# ZEAMMB73_Zm00001d040705 Peroxidase, Zea mays [A0A1D6MSC4]

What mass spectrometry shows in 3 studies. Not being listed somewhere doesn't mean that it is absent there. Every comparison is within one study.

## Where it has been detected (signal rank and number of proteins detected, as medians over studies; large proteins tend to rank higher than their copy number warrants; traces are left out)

root [no. 870 of 2200 (1 study)]
leaf [no. 1100 of 1700 (1 study)]

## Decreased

Herbaspirillum seropedicae HRC54 inoculation vs uninoculated — roots of maize seedlings (var. Dekalb 7815) grown in CaCl2 solution — quantified only in control (n=3)